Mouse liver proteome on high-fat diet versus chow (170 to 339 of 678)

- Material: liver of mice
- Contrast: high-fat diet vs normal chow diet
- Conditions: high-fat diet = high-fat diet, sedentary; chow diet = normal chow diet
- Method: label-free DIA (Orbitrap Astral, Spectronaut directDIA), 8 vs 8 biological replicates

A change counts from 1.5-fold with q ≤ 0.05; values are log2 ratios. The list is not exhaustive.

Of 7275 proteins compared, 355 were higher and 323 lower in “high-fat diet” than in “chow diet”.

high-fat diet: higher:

| gene | protein name | log2 fold change | consistent replicates | q |
| --- | --- | --- | --- | --- |
| Hpgds | Hematopoietic prostaglandin D synthase | +1.1 | 7/8 | 0.003 |
| Pam | Peptidyl-glycine alpha-amidating monooxygenase | +1.1 | 5/5 | 0.008 |
| Itgam | Integrin alpha-M | +1.1 | 7/8 | 0.001 |
| Csrp2 | Cysteine and glycine-rich protein 2 | +1.1 | 8/8 | 2e-05 |
| Upp1 | Uridine phosphorylase 1 | +1.1 | 8/8 | 0.0001 |
| Plin5 | Perilipin-5 | +1.1 | 8/8 | 3e-08 |
| Stk10 | Serine/threonine-protein kinase 10 | +1.1 | 8/8 | 2e-05 |
| Itgax | Integrin alpha-X | +1.1 | 7/7 | 0.004 |
| Snupn | Snurportin-1 | +1.1 | 8/8 | 0.02 |
| Nudt18 | 8-oxo-dGDP phosphatase NUDT18 | +1.1 | 8/8 | 0.0002 |
| Sesn2 | Sestrin-2 | +1.1 | 7/7 | 0.006 |
| Ikbip | Inhibitor of nuclear factor kappa-B kinase-interacting protein | +1.0 | 8/8 | 0.007 |
| Plekha8 | Pleckstrin homology domain-containing family A member 8 | +1.0 | 8/8 | 4e-05 |
| Oas1a | 2'-5'-oligoadenylate synthase 1A | +1.0 | 8/8 | 3e-05 |
| Snx10 | Sorting nexin-10 | +1.0 | 8/8 | 0.01 |
| Phospho1 | Phosphoethanolamine/phosphocholine phosphatase | +1.0 | 8/8 | 2e-05 |
| Abhd2 | Monoacylglycerol lipase ABHD2 | +1.0 | 8/8 | 2e-05 |
| Rab30 | Ras-related protein Rab-30 | +1.0 | 8/8 | 7e-05 |
| Evl | Ena/VASP-like protein | +1.0 | 8/8 | 0.002 |
| Cd44 | CD44 antigen | +1.0 | 8/8 | 0.0006 |
| Lect2 | Leukocyte cell-derived chemotaxin-2 | +1.0 | 8/8 | 0.0004 |
| Sult1e1 | Sulfotransferase 1E1 | +1.0 | 8/8 | 0.006 |
| Fkbp10 | Peptidyl-prolyl cis-trans isomerase FKBP10 | +1.0 | 8/8 | 0.01 |
| Ifi205a | Interferon-activable protein 205-A | +1.0 | 8/8 | 2e-07 |
| Acnat2 | Acyl-coenzyme A amino acid N-acyltransferase 2 | +1.0 | 8/8 | 4e-06 |
| Serpinb8 | Serpin B8 | +1.0 | 8/8 | 2e-06 |
| Spon2 | Spondin-2 | +1.0 | 8/8 | 0.006 |
| Bche | Cholinesterase | +1.0 | 8/8 | 4e-08 |
| Csrp3 | Cysteine and glycine-rich protein 3 | +1.0 | 8/8 | 0.0001 |
| Dbn1 | Drebrin | +1.0 | 8/8 | 3e-06 |
| Stmn1 | Stathmin | +1.0 | 8/8 | 0.0001 |
| Gbp3 | Guanylate-binding protein 3 | +1.0 | 8/8 | 5e-05 |
| Serpina3n | Serine protease inhibitor A3N | +1.0 | 8/8 | 2e-05 |
| Gata4 | Transcription factor GATA-4 | +1.0 | 8/8 | 0.007 |
| Alpl | Alkaline phosphatase, tissue-nonspecific isozyme | +1.0 | 8/8 | 0.0001 |
| Nqo1 | NAD(P)H dehydrogenase [quinone] 1 | +1.0 | 8/8 | 1e-05 |
| Adam23 | Disintegrin and metalloproteinase domain-containing protein 23 | +1.0 | 8/8 | 0.0006 |
| Cda | Cytidine deaminase | +1.0 | 8/8 | 9e-06 |
| Acot4 | Peroxisomal succinyl-coenzyme A thioesterase | +0.9 | 8/8 | 2e-07 |
| Aldh18a1 | Delta-1-pyrroline-5-carboxylate synthase | +0.9 | 8/8 | 0.0008 |
| Acot3 | Acyl-coenzyme A thioesterase 3 | +0.9 | 8/8 | 6e-05 |
| Tubb6 | Tubulin beta-6 chain | +0.9 | 8/8 | 2e-06 |
| Tbc1d32 | Protein broad-minded | +0.9 | 8/8 | 0.03 |
| Clec14a | C-type lectin domain family 14 member A | +0.9 | 8/8 | 0.003 |
| Fabp4 | Fatty acid-binding protein, adipocyte | +0.9 | 8/8 | 0.0004 |
| Fgl1 | Fibrinogen-like protein 1 | +0.9 | 8/8 | 0.003 |
| Ralgps2 | Ras-specific guanine nucleotide-releasing factor RalGPS2 | +0.9 | 8/8 | 8e-07 |
| Abhd4 | (Lyso)-N-acylphosphatidylethanolamine lipase | +0.9 | 8/8 | 4e-08 |
| Anxa5 | Annexin A5 | +0.9 | 8/8 | 1e-05 |
| Fads2 | Acyl-CoA 6-desaturase | +0.9 | 8/8 | 5e-08 |
| Ifit3 | Interferon-induced protein with tetratricopeptide repeats 3 | +0.9 | 8/8 | 9e-07 |
| Atp5if1 | ATPase inhibitor, mitochondrial | +0.9 | 8/8 | 0.0003 |
| Vcam1 | Vascular cell adhesion protein 1 | +0.9 | 8/8 | 2e-06 |
| Pgm3 | Phosphoacetylglucosamine mutase | +0.9 | 8/8 | 2e-08 |
| Robo2 | Roundabout homolog 2 | +0.9 | 8/8 | 0.002 |
| Stk11ip | Serine/threonine-protein kinase 11-interacting protein | +0.9 | 8/8 | 5e-05 |
| Gpc6 | Glypican-6 | +0.9 | 8/8 | 6e-05 |
| Plekha1 | Pleckstrin homology domain-containing family A member 1 | +0.9 | 7/7 | 0.01 |
| Gas6 | Growth arrest-specific protein 6 | +0.9 | 8/8 | 0.0006 |
| Pip4p2 | Type 2 phosphatidylinositol 4,5-bisphosphate 4-phosphatase | +0.9 | 8/8 | 0.0003 |
| Lpxn | Leupaxin | +0.9 | 8/8 | 0.0007 |
| Gmpr | GMP reductase 1 | +0.9 | 7/7 | 0.0002 |
| Endod1 | Endonuclease domain-containing 1 protein | +0.9 | 8/8 | 7e-05 |
| Dusp6 | Dual specificity protein phosphatase 6 | +0.9 | 8/8 | 0.006 |
| Nfkb2 | Nuclear factor NF-kappa-B p100 subunit | +0.9 | 8/8 | 5e-05 |
| Lig1 | DNA ligase 1 | +0.9 | 8/8 | 0.001 |
| Ncapd2 | Condensin complex subunit 1 | +0.9 | 7/7 | 0.03 |
| Zwint | Outer kinetochore KNL1 complex subunit ZWINT | +0.9 | 8/8 | 0.001 |
| Znrf2 | E3 ubiquitin-protein ligase ZNRF2 | +0.9 | 8/8 | 0.0003 |
| Abcb1a | ATP-dependent translocase ABCB1 | +0.9 | 8/8 | 0.0004 |
| Acot9 | Acyl-coenzyme A thioesterase 9, mitochondrial | +0.9 | 8/8 | 3e-06 |
| G0s2 | G0/G1 switch protein 2 | +0.9 | 8/8 | 0.0008 |
| Ncf2 | Neutrophil cytosol factor 2 | +0.9 | 8/8 | 9e-05 |
| Impact | Protein IMPACT | +0.9 | 8/8 | 7e-07 |
| Srebf1 | Sterol regulatory element-binding protein 1 | +0.9 | 8/8 | 0.0003 |
| Aldh1b1 | Aldehyde dehydrogenase X, mitochondrial | +0.9 | 8/8 | 2e-07 |
| Hpx | Hemopexin | +0.8 | 8/8 | 0.0003 |
| Ubxn2a | UBX domain-containing protein 2A | +0.8 | 8/8 | 0.0005 |
| Cyp4a14 | Cytochrome P450 4A14 | +0.8 | 8/8 | 0.007 |
| Aldh3a2 | Aldehyde dehydrogenase family 3 member A2 | +0.8 | 8/8 | 3e-08 |
| Dqx1 | ATP-dependent RNA helicase homolog DQX1 | +0.8 | 8/8 | 3e-07 |
| Slc1a4 | Neutral amino acid transporter A | +0.8 | 8/8 | 0.0003 |
| Abcc4 | ATP-binding cassette sub-family C member 4 | +0.8 | 7/8 | 0.007 |
| Hsd17b6 | 17-beta-hydroxysteroid dehydrogenase type 6 | +0.8 | 7/8 | 0.02 |
| Apobr | Apolipoprotein B receptor | +0.8 | 6/6 | 0.01 |

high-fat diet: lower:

| gene name | protein name | log2 fold change | consistent replicates | q |
| --- | --- | --- | --- | --- |
| Mup3 | Major urinary protein 3 | -1.1 | 8/8 | 5e-07 |
| P01631 | Ig kappa chain V-II region 26-10 | -1.1 | 7/8 | 0.006 |
| Cyp4f14 | Leukotriene-B4 omega-hydroxylase 3 | -1.1 | 8/8 | 1e-07 |
| Acsm2 | Acyl-coenzyme A synthetase ACSM2, mitochondrial | -1.1 | 5/5 | 0.002 |
| Gcat | 2-amino-3-ketobutyrate coenzyme A ligase, mitochondrial | -1.1 | 8/8 | 6e-09 |
| Nat8f2 | N-acetyltransferase family 8 member 2 | -1.1 | 8/8 | 1e-07 |
| Fabp5 | Fatty acid-binding protein 5 | -1.0 | 8/8 | 0.0004 |
| Slc38a3 | Sodium-coupled neutral amino acid transporter 3 | -1.0 | 8/8 | 2e-05 |
| Srd5a1 | 3-oxo-5-alpha-steroid 4-dehydrogenase 1 | -1.0 | 8/8 | 3e-06 |
| Sort1 | Sortilin | -1.0 | 7/7 | 7e-05 |
| Fkbp11 | Peptidyl-prolyl cis-trans isomerase FKBP11 | -1.0 | 8/8 | 0.0005 |
| Tlcd2 | TLC domain-containing protein 2 | -1.0 | 8/8 | 5e-07 |
| Slc35b1 | Solute carrier family 35 member B1 | -1.0 | 8/8 | 6e-06 |
| Ces2c | Acylcarnitine hydrolase | -1.0 | 8/8 | 2e-09 |
| H1-0 | Histone H1.0 | -1.0 | 8/8 | 1e-05 |
| Lss | Lanosterol synthase | -1.0 | 8/8 | 1e-05 |
| Gna14 | Guanine nucleotide-binding protein subunit alpha-14 | -1.0 | 8/8 | 0.002 |
| Slc43a1 | Large neutral amino acids transporter small subunit 3 | -1.0 | 8/8 | 0.0001 |
| Napsa | Napsin-A | -1.0 | 7/7 | 0.01 |
| Tdrkh | Tudor and KH domain-containing protein | -1.0 | 8/8 | 1e-06 |
| Ethe1 | Persulfide dioxygenase ETHE1, mitochondrial | -1.0 | 8/8 | 4e-07 |
| Cyp2c50 | Cytochrome P450 2C50 | -1.0 | 8/8 | 0.0002 |
| Acss2 | Acetyl-coenzyme A synthetase, cytoplasmic | -1.0 | 8/8 | 8e-06 |
| Surf6 | Surfeit locus protein 6 | -1.0 | 8/8 | 5e-05 |
| Kyat1 | Kynurenine--oxoglutarate transaminase 1 | -1.0 | 8/8 | 7e-07 |
| Abcb10 | ATP-binding cassette sub-family B member 10, mitochondrial | -1.0 | 8/8 | 2e-08 |
| Atp11c | Phospholipid-transporting ATPase 11C | -1.0 | 8/8 | 1e-07 |
| Als2 | Alsin | -1.0 | 8/8 | 5e-09 |
| Nudt7 | Peroxisomal coenzyme A diphosphatase NUDT7 | -1.0 | 8/8 | 8e-09 |
| Pmvk | Phosphomevalonate kinase | -1.0 | 8/8 | 1e-05 |
| Mmab | Corrinoid adenosyltransferase MMAB | -1.0 | 8/8 | 9e-10 |
| C6 | Complement component C6 | -1.0 | 8/8 | 3e-06 |
| Adck5 | Uncharacterized aarF domain-containing protein kinase 5 | -1.0 | 8/8 | 9e-07 |
| Manba | Beta-mannosidase | -1.0 | 8/8 | 6e-07 |
| Dhcr7 | 7-dehydrocholesterol reductase | -0.9 | 8/8 | 9e-06 |
| Dpy19l1 | Protein C-mannosyl-transferase DPY19L1 | -0.9 | 8/8 | 2e-08 |
| Gpcpd1 | Glycerophosphocholine phosphodiesterase GPCPD1 | -0.9 | 8/8 | 2e-06 |
| Slc6a6 | Sodium- and chloride-dependent taurine transporter | -0.9 | 8/8 | 0.0002 |
| S1pr1 | Sphingosine 1-phosphate receptor 1 | -0.9 | 8/8 | 3e-07 |
| Pip4p1 | Type 1 phosphatidylinositol 4,5-bisphosphate 4-phosphatase | -0.9 | 8/8 | 4e-07 |
| Rpl37a | Large ribosomal subunit protein eL43 | -0.9 | 8/8 | 3e-06 |
| Slc44a1 | Choline transporter-like protein 1 | -0.9 | 8/8 | 9e-07 |
| Serpina3m | Serine protease inhibitor A3M | -0.9 | 8/8 | 6e-06 |
| Marveld1 | MARVEL domain-containing protein 1 | -0.9 | 8/8 | 0.0008 |
| Cyp4v2 | Cytochrome P450 4V2 | -0.9 | 8/8 | 1e-06 |
| Mrps34 | Small ribosomal subunit protein mS34 | -0.9 | 8/8 | 3e-06 |
| FRRS1 | Ferric-chelate reductase 1 | -0.9 | 8/8 | 7e-06 |
| Gstp1 | Glutathione S-transferase P 1 | -0.9 | 8/8 | 0.0007 |
| Colec12 | Collectin-12 | -0.9 | 8/8 | 0.0005 |
| Cd82 | CD82 antigen | -0.9 | 8/8 | 2e-07 |
| Hsd3b2 | 3 beta-hydroxysteroid dehydrogenase/Delta 5-->4-isomerase type 2 | -0.9 | 8/8 | 2e-05 |
| Acadsb | Short/branched chain specific acyl-CoA dehydrogenase, mitochondrial | -0.9 | 8/8 | 5e-06 |
| Tmem69 | Transmembrane protein 69 | -0.9 | 8/8 | 8e-05 |
| Mup2 | Major urinary protein 2 | -0.9 | 8/8 | 2e-05 |
| Slc26a1 | Sulfate anion transporter 1 | -0.9 | 8/8 | 3e-06 |
| Noc3l | Nucleolar complex protein 3 homolog | -0.9 | 8/8 | 6e-06 |
| Gnai1 | Guanine nucleotide-binding protein G(i) subunit alpha-1 | -0.9 | 7/8 | 0.005 |
| Cps1 | Carbamoyl-phosphate synthase [ammonia], mitochondrial | -0.9 | 8/8 | 0.0001 |
| Rpl8 | Large ribosomal subunit protein uL2 | -0.9 | 8/8 | 7e-08 |
| Lad1 | Ladinin-1 | -0.9 | 7/7 | 0.05 |
| Slc25a35 | Solute carrier family 25 member 35 | -0.9 | 8/8 | 6e-05 |
| Cnp | 2',3'-cyclic-nucleotide 3'-phosphodiesterase | -0.9 | 8/8 | 2e-07 |
| Naga | Alpha-N-acetylgalactosaminidase | -0.8 | 8/8 | 2e-06 |
| Rps6 | Small ribosomal subunit protein eS6 | -0.8 | 8/8 | 3e-07 |
| Bdh2 | Dehydrogenase/reductase SDR family member 6 | -0.8 | 8/8 | 4e-05 |
| Hsd17b2 | Estradiol 17-beta-dehydrogenase 2 | -0.8 | 8/8 | 1e-09 |
| Mfap4 | Microfibril-associated glycoprotein 4 | -0.8 | 8/8 | 0.04 |
| H1-4 | Histone H1.4 | -0.8 | 8/8 | 6e-06 |
| Slc36a1 | Proton-coupled amino acid transporter 1 | -0.8 | 8/8 | 4e-06 |
| Mecp2 | Methyl-CpG-binding protein 2 | -0.8 | 8/8 | 3e-05 |
| Gaa | Lysosomal alpha-glucosidase | -0.8 | 8/8 | 2e-06 |
| Luc7l | Putative RNA-binding protein Luc7-like 1 | -0.8 | 8/8 | 5e-07 |
| Cldn3 | Claudin-3 | -0.8 | 8/8 | 5e-07 |
| Rrp12 | RRP12-like protein | -0.8 | 8/8 | 2e-06 |
| Cyp2c37 | Cytochrome P450 2C37 | -0.8 | 8/8 | 0.002 |
| Ca14 | Carbonic anhydrase 14 | -0.8 | 8/8 | 0.0001 |
| Slc2a1 | Solute carrier family 2, facilitated glucose transporter member 1 | -0.8 | 8/8 | 5e-05 |
| Slc20a2 | Sodium-dependent phosphate transporter 2 | -0.8 | 8/8 | 0.008 |
| Abhd13 | Protein ABHD13 | -0.8 | 5/5 | 0.01 |
| Plk4 | Serine/threonine-protein kinase PLK4 | -0.8 | 5/5 | 0.0009 |
| Sgpl1 | Sphingosine-1-phosphate lyase 1 | -0.8 | 8/8 | 2e-08 |
| Rpl6 | Large ribosomal subunit protein eL6 | -0.8 | 8/8 | 3e-07 |
| Rnaset2a/Rnaset2b | Ribonuclease T2-A | -0.8 | 8/8 | 1e-07 |
| Retsat | All-trans-retinol 13,14-reductase | -0.8 | 8/8 | 2e-05 |
| Paxx | Protein PAXX | -0.8 | 8/8 | 0.005 |